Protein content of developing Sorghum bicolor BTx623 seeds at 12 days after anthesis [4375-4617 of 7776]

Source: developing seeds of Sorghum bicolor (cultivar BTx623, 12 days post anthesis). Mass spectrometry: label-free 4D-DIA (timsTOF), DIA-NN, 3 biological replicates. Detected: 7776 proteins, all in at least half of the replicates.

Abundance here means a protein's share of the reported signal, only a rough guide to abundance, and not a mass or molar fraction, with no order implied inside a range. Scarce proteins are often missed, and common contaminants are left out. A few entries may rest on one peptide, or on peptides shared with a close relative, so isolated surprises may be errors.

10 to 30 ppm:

| Gene | Accession | Protein |
| --- | --- | --- |
| GATC | C5WR30 | Glutamyl-tRNA(Gln) amidotransferase subunit C, chloroplastic/mitochondrial |
| MED18 | C5XXF2 | Mediator of RNA polymerase II transcription subunit 18 |
| PSD2 | A0A1W0W1I8 | Phosphatidylserine decarboxylase proenzyme 2 |
| SB20O07.17 | Q6JAG8 | Glycosyltransferase |
| SORBI_3001G003500 | C5WRV8 | HTH La-type RNA-binding domain-containing protein |
| SORBI_3001G004700 | C5WRX1 | Uncharacterized protein |
| SORBI_3001G008500 | C5WS11 | Cleavage and polyadenylation specificity factor subunit 3-I |
| SORBI_3001G010900 | C5WSV3 | Glutaredoxin domain-containing protein |
| SORBI_3001G013100 | C5WSX2 | Endoplasmic reticulum transmembrane protein |
| SORBI_3001G014900 | A0A1B6QGT9 | 4-coumarate--CoA ligase |
| SORBI_3001G025300 | A0A1Z5S400 | soluble epoxide hydrolase |
| SORBI_3001G049600 | C5WW75 | Squalene synthase |
| SORBI_3001G070800 | C5WZ35 | DUF1068 domain-containing protein |
| SORBI_3001G089800 | A0A1B6QHZ5 | Iron hydrogenase small subunit domain-containing protein |
| SORBI_3001G107600 | A0A1B6QIC4 | Lariat debranching enzyme C-terminal domain-containing protein |
| SORBI_3001G117200 | A0A1Z5S598 | non-specific serine/threonine protein kinase |
| SORBI_3001G143900 | A0A1Z5S5L2 | Uncharacterized protein |
| SORBI_3001G149600 | A0A1B6QJ09 | Co-chaperone protein p23 |
| SORBI_3001G166500 | A0A1B6QJC4 | Fe2OG dioxygenase domain-containing protein |
| SORBI_3001G168250 | A0A1Z5S611 | NADP-dependent oxidoreductase domain-containing protein |
| SORBI_3001G177100 | C5WTC3 | CP-type G domain-containing protein |
| SORBI_3001G201700 | A0A1B6QJZ5 | Malic enzyme |
| SORBI_3001G214800 | A0A1Z5S6P9 | Pre-mRNA-processing protein 40C |
| SORBI_3001G239800 | A0A1B6QKN7 | HRDC domain-containing protein |
| SORBI_3001G248100 | A0A1Z5S785 | histone acetyltransferase |
| SORBI_3001G251200 | A0A1B6QKW3 | Phospholipid-transporting ATPase |
| SORBI_3001G265500 | A0A1B6QL99 | Amidase domain-containing protein |
| SORBI_3001G274800 | C5WPW1 | NADP-dependent oxidoreductase domain-containing protein |
| SORBI_3001G277800 | C5WPZ4 | Uncharacterized protein |
| SORBI_3001G285200 | A0A1Z5S809 | WEB family protein |
| SORBI_3001G312500 | A0A1B6QM64 | protein-serine/threonine phosphatase |
| SORBI_3001G320200 | C5WUK8 | phospholipase D |
| SORBI_3001G355100 | A0A1B6QMZ0 | F-actin-capping protein subunit beta |
| SORBI_3001G363000 | C5WYR9 | Uncharacterized protein |
| SORBI_3001G409600 | C5WNL2 | Branchpoint-bridging protein |
| SORBI_3001G410100 | A0A1B6QNX6 | Mitogen-activated protein kinase |
| SORBI_3001G415500 | C5WPB0 | RING-type domain-containing protein |
| SORBI_3001G439400 | A0A1Z5SAY2 | GH10 domain-containing protein |
| SORBI_3001G447000 | C5WRQ8 | Maf-like protein |
| SORBI_3001G461200 | C5WTP2 | Cp protein |
| SORBI_3001G462500 | C5WTQ4 | Metal transporter Nramp2 |
| SORBI_3001G471600 | C5WUQ5 | N-acetyltransferase domain-containing protein |
| SORBI_3001G473200 | C5WUR6 | Bifunctional inhibitor/plant lipid transfer protein/seed storage helical domain-containing protein |
| SORBI_3001G482900 | A0A1B6QQ44 | Glycosyltransferase subfamily 4-like N-terminal domain-containing protein |
| SORBI_3001G517700 | A0A1B6QQQ9 | Catalase |
| SORBI_3001G524300 | C5X018 | DAGKc domain-containing protein |
| SORBI_3001G544100 | A0A1Z5SCF2 | PPIase cyclophilin-type domain-containing protein |
| SORBI_3002G043400 | A0A1B6Q975 | Uncharacterized protein |
| SORBI_3002G056300 | C5XB54 | H15 domain-containing protein |
| SORBI_3002G085100 | C5XDJ5 | Glycosyltransferase |
| SORBI_3002G118700 | A0A1B6QAN4 | Cellulose synthase |
| SORBI_3002G140600 | C5X6P9 | Dynamin-related protein 1E |
| SORBI_3002G152200 | A0A1B6QBL0 | Protein kinase domain-containing protein |
| SORBI_3002G152700 | C5X860 | Rhodanese domain-containing protein |
| SORBI_3002G186000 | A0A1B6QC72 | OCRE domain-containing protein |
| SORBI_3002G206200 | C5XCX9 | monogalactosyldiacylglycerol synthase |
| SORBI_3002G232500 | A0A1B6QD17 | Protein DETOXIFICATION |
| SORBI_3002G246400 | C5X3W3 | Pectate lyase superfamily protein domain-containing protein |
| SORBI_3002G248400 | C5X3Y1 | ENT domain-containing protein |
| SORBI_3002G255300 | C5X4M7 | 60S ribosomal protein L32 |
| SORBI_3002G276600 | C5X689 | Endoglucanase |
| SORBI_3002G291600 | C5X7Q9 | Uncharacterized protein |
| SORBI_3002G300600 | C5X8I1 | Thioredoxin domain-containing protein |
| SORBI_3002G300800 | A0A1B6QE80 | Uncharacterized protein |
| SORBI_3002G300900 | A0A1W0W6H4 | Uncharacterized protein |
| SORBI_3002G306000 | A0A1B6QE93 | CG-1 domain-containing protein |
| SORBI_3002G306100 | A0A1B6QEA9 | Ubiquinol-cytochrome c chaperone domain-containing protein |
| SORBI_3002G309800 | A0A1B6QEC8 | Casein kinase II subunit beta |
| SORBI_3002G314500 | A0A1B6QEG6 | glucan endo-1,3-beta-D-glucosidase |
| SORBI_3002G317800 | A0A1W0W6J4 | Sialidase domain-containing protein |
| SORBI_3002G331100 | A0A1B6QET8 | Prokaryotic-type class I peptide chain release factors domain-containing protein |
| SORBI_3002G344600 | C5XBQ5 | Uncharacterized protein |
| SORBI_3002G351600 | A0A1W0W700 | Uncharacterized protein |
| SORBI_3002G352100 | A0A1B6QF49 | Chlorophyll a-b binding protein, chloroplastic |
| SORBI_3002G366300 | A0A1B6QFE8 | AB hydrolase-1 domain-containing protein |
| SORBI_3002G370000 | C5XDX8 | Alpha/beta hydrolase fold-3 domain-containing protein |
| SORBI_3002G379200 | A0A1B6QFL2 | Enoyl reductase (ER) domain-containing protein |
| SORBI_3002G380200 | A0A1B6QFM6 | CG-1 domain-containing protein |
| SORBI_3002G386800 | C5X381 | non-specific serine/threonine protein kinase |
| SORBI_3002G401800 | A0A1B6QG02 | Thioredoxin reductase |
| SORBI_3002G430300 | A0A1B6QGJ0 | Symplekin C-terminal domain-containing protein |
| SORBI_3003G028100 | C5XLT1 | Nuclear pore complex protein NUP35 |
| SORBI_3003G067100 | A0A1B6Q1Q5 | Aminoacyl-transfer RNA synthetases class-II family profile domain-containing protein |
| SORBI_3003G101200 | C5XEX6 | Histone deacetylase interacting domain-containing protein |
| SORBI_3003G122800 | A0A1B6Q2R7 | Translin-associated protein X |
| SORBI_3003G124200 | C5XGJ9 | Uncharacterized protein |
| SORBI_3003G130800 | C5XH93 | Pyruvate kinase |
| SORBI_3003G136400 | C5XHY3 | Peptidyl-prolyl cis-trans isomerase |
| SORBI_3003G145900 | C5XIQ8 | Phospholipid/glycerol acyltransferase domain-containing protein |
| SORBI_3003G150400 | A0A1B6Q3A7 | Myb/SANT-like DNA-binding domain-containing protein |
| SORBI_3003G154200 | A0A1W0VXH7 | Carboxypeptidase |
| SORBI_3003G159600 | A0A1B6Q3H1 | J domain-containing protein |
| SORBI_3003G164200 | C5XKK4 | Cullin-1 |
| SORBI_3003G221200 | C5XR23 | CTP synthase |
| SORBI_3003G223100 | C5XR39 | Pectate lyase superfamily protein domain-containing protein |
| SORBI_3003G249600 | A0A1B6Q567 | Protein VACUOLELESS1 |
| SORBI_3003G252100 | A0A1B6Q591 | Homeobox-DDT domain protein RLT1 |
| SORBI_3003G261500 | A0A1B6Q5I9 | Serine aminopeptidase S33 domain-containing protein |
| SORBI_3003G279800 | C5XID4 | Hyaluronan/mRNA-binding protein domain-containing protein |
| SORBI_3003G289400 | A0A1W0VZF0 | Protein farnesyltransferase subunit beta |
| SORBI_3003G305200 | C5XKV3 | glycerophosphodiester phosphodiesterase |
| SORBI_3003G314100 | C5XLM1 | CTLH domain-containing protein |
| SORBI_3003G342600 | C5XNY2 | ALOG domain-containing protein |
| SORBI_3003G343400 | C5XNY9 | Uncharacterized protein |
| SORBI_3003G358300 | C5XPV0 | ubiquitinyl hydrolase 1 |
| SORBI_3003G381700 | A0A1B6Q7D8 | Protein root UVB sensitive 6 |
| SORBI_3003G383500 | A0A1W0W0U8 | Rhodanese domain-containing protein |
| SORBI_3003G387800 | C5XEU1 | Rhodanese domain-containing protein |
| SORBI_3003G398500 | A0A1W0W133 | Protein arginine methyltransferase NDUFAF7 |
| SORBI_3003G409700 | A0A1W0W174 | Rieske domain-containing protein |
| SORBI_3003G410900 | C5XGZ2 | CRAL-TRIO domain-containing protein |
| SORBI_3003G435500 | A0A1B6Q8D6 | C2 NT-type domain-containing protein |
| SORBI_3003G444600 | C5XJE7 | Mce/MlaD domain-containing protein |
| SORBI_3004G007700 | C5XS65 | Pentatricopeptide repeat-containing protein-mitochondrial domain-containing protein |
| SORBI_3004G012800 | C5XSB8 | RNA polymerase Rpb4/RPC9 core domain-containing protein |
| SORBI_3004G034400 | A0A194YMJ9 | Angiotensin-converting enzyme 2 |
| SORBI_3004G061900 | C5XW88 | SUN domain-containing protein |
| SORBI_3004G065100 | C5XWU9 | CID domain-containing protein |
| SORBI_3004G066200 | C5XWW2 | Uncharacterized protein |
| SORBI_3004G069500 | C5XWZ2 | Uncharacterized protein |
| SORBI_3004G077800 | C5XXF5 | DNA-directed RNA polymerase RpoA/D/Rpb3-type domain-containing protein |
| SORBI_3004G079900 | C5XXH4 | P-type Cu(+) transporter |
| SORBI_3004G099900 | C5XYI1 | Early nodulin 93 |
| SORBI_3004G107100 | A0A194YNV4 | RRM domain-containing protein |
| SORBI_3004G131040 | A0A194YPE6 | Clp ATPase C-terminal domain-containing protein |
| SORBI_3004G192800 | C5XVS3 | Prohibitin |
| SORBI_3004G206300 | C5XX61 | Uncharacterized protein |
| SORBI_3004G215900 | C5XXP5 | polyribonucleotide nucleotidyltransferase |
| SORBI_3004G248900 | C5XZB9 | Ribosomal protein L17 |
| SORBI_3004G249800 | A0A194YRF9 | Cyanobacterial aminoacyl-tRNA synthetase CAAD domain-containing protein |
| SORBI_3004G260400 | C5XZW0 | Xaa-Pro dipeptidyl-peptidase-like domain-containing protein |
| SORBI_3004G265800 | C5Y0A1 | CYTH domain-containing protein |
| SORBI_3004G266900 | C5Y0B1 | AAA+ ATPase domain-containing protein |
| SORBI_3004G287100 | A0A194YS26 | Pseudouridine synthase I TruA alpha/beta domain-containing protein |
| SORBI_3004G291900 | A0A194YTB2 | Symplekin C-terminal domain-containing protein |
| SORBI_3004G294300 | C5XRX1 | Uncharacterized protein |
| SORBI_3004G306800 | A0A194YSE0 | Armadillo repeat-containing protein 6 |
| SORBI_3004G311400 | A0A194YSG1 | PHD-type domain-containing protein |
| SORBI_3004G315700 | A0A194YTM3 | Kinesin-like protein |
| SORBI_3004G323600 | A0A1Z5RPZ9 | mitogen-activated protein kinase kinase |
| SORBI_3004G324100 | C5XUA5 | Diacylglycerol kinase |
| SORBI_3004G339100 | A0A194YU04 | Diphthine--ammonia ligase |
| SORBI_3004G339200 | A0A194YT20 | non-specific serine/threonine protein kinase |
| SORBI_3004G346000 | A0A194YU41 | Cytochrome P450 |
| SORBI_3004G353200 | C5XWM5 | PCI domain-containing protein |
| SORBI_3004G357700 | A0A1Z5RQS2 | Uncharacterized protein |
| SORBI_3005G000800 | C5Y2M2 | Uncharacterized protein |
| SORBI_3005G002900 | C5Y2Y5 | Glutaredoxin domain-containing protein |
| SORBI_3005G033300 | A0A1B6PPX4 | Micro-fibrillar-associated protein 1 C-terminal domain-containing protein |
| SORBI_3005G046900 | C5Y565 | Autophagy-related protein 13 N-terminal domain-containing protein |
| SORBI_3005G063000 | C5Y669 | Uncharacterized protein |
| SORBI_3005G089000 | C5Y862 | Alpha/beta hydrolase fold-3 domain-containing protein |
| SORBI_3005G089101 | A0A1Z5RI22 | Core Histone H2A/H2B/H3 domain-containing protein |
| SORBI_3005G098800 | C5Y1P3 | AAA+ ATPase domain-containing protein |
| SORBI_3005G100900 | C5Y1R1 | MORF/ORRM1/DAG-like MORF domain-containing protein |
| SORBI_3005G139700 | A0A1Z5RIU6 | Uncharacterized protein |
| SORBI_3005G196900 | C5Y6Y5 | OBERON-like protein |
| SORBI_3006G012900 | A0A1B6PJD8 | sterol 3beta-glucosyltransferase |
| SORBI_3006G044400 | C5YE82 | Carboxypeptidase |
| SORBI_3006G056100 | C5YEX2 | Histone chaperone domain-containing protein |
| SORBI_3006G107900 | C5Y9V9 | Uncharacterized protein |
| SORBI_3006G120800 | A0A1Z5RDG6 | Uncharacterized protein |
| SORBI_3006G127400 | C5YAY1 | Protein kinase domain-containing protein |
| SORBI_3006G136800 | C5YBJ0 | Uncharacterized protein |
| SORBI_3006G140801 | A0A1Z5RDV4 | Uncharacterized protein |
| SORBI_3006G177500 | C5YDX9 | non-specific serine/threonine protein kinase |
| SORBI_3006G187000 | A0A1Z5REL1 | Protein kinase domain-containing protein |
| SORBI_3006G196200 | C5YEY7 | Uncharacterized protein |
| SORBI_3006G207800 | C5YFJ8 | Plastid lipid-associated protein/fibrillin conserved domain-containing protein |
| SORBI_3006G211500 | A0A1B6PN62 | Kaurene synthase3 |
| SORBI_3006G218400 | A0A1B6PN81 | Uncharacterized protein |
| SORBI_3006G220900 | A0A1B6PNA2 | Autophagy-related protein |
| SORBI_3006G227000 | A0A1B6PND9 | NAD-dependent epimerase/dehydratase domain-containing protein |
| SORBI_3006G255600 | A0A1B6PNV2 | Cell wall invertase |
| SORBI_3006G258700 | C5YA20 | Ubiquinol oxidase |
| SORBI_3006G260500 | C5YA37 | Uncharacterized protein |
| SORBI_3006G273200 | C5YAP2 | non-specific serine/threonine protein kinase |
| SORBI_3007G006900 | C5YLI6 | U1-type domain-containing protein |
| SORBI_3007G061700 | C5YHX2 | Uncharacterized protein |
| SORBI_3007G071300 | C5YIF1 | 50S ribosomal protein L27 |
| SORBI_3007G090463 | A0A1Z5R8U6 | Xyloglucan endotransglucosylase/hydrolase |
| SORBI_3007G109800 | C5YKB5 | SMP domain-containing protein |
| SORBI_3007G145100 | A0A1Z5R9Z2 | Uncharacterized protein |
| SORBI_3007G154800 | C5YM88 | Carbonic anhydrase |
| SORBI_3007G165300 | C5YMT3 | t-SNARE coiled-coil homology domain-containing protein |
| SORBI_3007G200100 | A0A1B6PIS5 | Uncharacterized protein |
| SORBI_3007G201000 | A0A1B6PJ48 | Methyltransferase type 11 domain-containing protein |
| SORBI_3007G201900 | C5YIA0 | Uncharacterized protein |
| SORBI_3007G203200 | C5YIB3 | RRM domain-containing protein |
| SORBI_3007G205800 | A0A1B6PIV3 | J domain-containing protein |
| SORBI_3007G211400 | C5YIS8 | Leucine-rich repeat-containing N-terminal plant-type domain-containing protein |
| SORBI_3007G227100 | C5YJR7 | Uncharacterized protein |
| SORBI_3008G053600 | C5YSQ1 | Fucosyltransferase |
| SORBI_3008G054500 | A0A1B6PBM1 | Uncharacterized protein |
| SORBI_3008G067100 | A0A1Z5R530 | thiamine phosphate synthase |
| SORBI_3008G070800 | A0A1B6PC28 | CCR4-NOT transcription complex subunit 11 |
| SORBI_3008G098300 | A0A1Z5R6Q5 | Ubiquitin carboxyl-terminal hydrolase 26 |
| SORBI_3008G104400 | C5YNY2 | J domain-containing protein |
| SORBI_3008G116500 | C5YPC0 | Plus3 domain-containing protein |
| SORBI_3008G119900 | C5YPF6 | Subtilisin-like protease |
| SORBI_3008G134800 | C5YPX9 | Shikimate kinase |
| SORBI_3008G141700 | C5YQE8 | Heparanase-like protein 1 |
| SORBI_3009G002200 | C5YXZ0 | Formin-like protein |
| SORBI_3009G026800 | A0A1Z5R1K4 | non-specific serine/threonine protein kinase |
| SORBI_3009G037600 | C5YZN2 | tRNA/rRNA methyltransferase SpoU type domain-containing protein |
| SORBI_3009G038800 | A0A1Z5R0R9 | GINS subunit domain-containing protein |
| SORBI_3009G059100 | C5Z116 | Germin-like protein |
| SORBI_3009G063100 | C5Z150 | ADP,ATP carrier protein |
| SORBI_3009G065900 | C5Z176 | Uncharacterized protein |
| SORBI_3009G094300 | A0A1Z5R1S0 | GOLD domain-containing protein |
| SORBI_3009G125900 | C5YXI7 | Glycosyltransferase STELLO1 |
| SORBI_3009G130600 | A0A1B6P8B5 | GDSL esterase/lipase |
| SORBI_3009G131500 | C5YXN5 | Uncharacterized protein |
| SORBI_3009G178200 | C5YZX1 | NADH-cytochrome b5 reductase |
| SORBI_3009G182000 | C5Z0A3 | Cysteine proteinase inhibitor |
| SORBI_3009G191800 | A0A1B6P9G0 | Uncharacterized protein |
| SORBI_3009G194300 | A0A1B6P9B7 | BSD domain-containing protein |
| SORBI_3009G199800 | C5Z196 | Cyclic phosphodiesterase |
| SORBI_3009G203000 | C5Z1A3 | Protein cereblon |
| SORBI_3009G210700 | A0A1B6P9M5 | Bifunctional inhibitor/plant lipid transfer protein/seed storage helical domain-containing protein |
| SORBI_3009G237500 | C5YVZ2 | DUF3143 domain-containing protein |
| SORBI_3009G249500 | C5YWK0 | Mitochondrial carrier protein |
| SORBI_3009G249700 | A0A1Z5R4N1 | Sec1 family domain-containing protein MIP3 |
| SORBI_3010G024100 | A0A194YGY5 | 2'-phosphotransferase |
| SORBI_3010G027500 | C5Z3G2 | Kinesin-like protein |
| SORBI_3010G032700 | C5Z3U7 | Protein arginine N-methyltransferase PRMT10 |
| SORBI_3010G040100 | A0A194YH65 | Saposin B-type domain-containing protein |
| SORBI_3010G040700 | A0A1W0VRD0 | Uncharacterized protein |
| SORBI_3010G045600 | C5Z4F1 | G-patch domain-containing protein |
| SORBI_3010G051500 | C5Z4V4 | Serine/threonine-protein phosphatase |
| SORBI_3010G105600 | C5Z804 | RRM domain-containing protein |
| SORBI_3010G109400 | C5Z842 | Acylphosphatase |
| SORBI_3010G139600 | A0A1W0VSW7 | Protein kinase domain-containing protein |
| SORBI_3010G160500 | A0A1W0VTB1 | ATP-dependent RNA helicase |
| SORBI_3010G168800 | A0A194YJN7 | Inositol oxygenase |
| SORBI_3010G213400 | C5Z769 | Protein transport protein Sec61 subunit gamma |
| SORBI_3010G214100 | C5Z776 | D-3-phosphoglycerate dehydrogenase |
| SORBI_3010G220100 | C5Z7M2 | ALA-interacting subunit |
| SORBI_3010G231900 | C5Z861 | Phytocyanin domain-containing protein |
| SORBI_3010G248301 | A0A1W0VUP4 | Choline monooxygenase, chloroplastic |
| SORBI_3010G258500 | A0A194YLK4 | Prephenate/arogenate dehydrogenase domain-containing protein |
| SORBI_3010G265300 | A0A194YLQ3 | AAA+ ATPase domain-containing protein |
| SORBI_3010G265700 | A0A1W5DU93 | Membrane lipoprotein |